Oryza sativa Os05g0597100 (Os05g0597100 protein) [B9FLY4]

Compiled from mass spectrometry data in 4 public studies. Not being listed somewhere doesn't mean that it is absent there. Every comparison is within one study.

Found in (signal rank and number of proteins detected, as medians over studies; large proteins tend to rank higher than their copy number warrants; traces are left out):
shoot | no. 610 of 4300 (1 study)
shoot (Oryza sativa with Rhizoctonia solani) | no. 780 of 4300 (1 study)
seed | no. 2000 of 6000 (1 study)
leaf | no. 2300 of 7500 (3 studies, 1500 to 4200)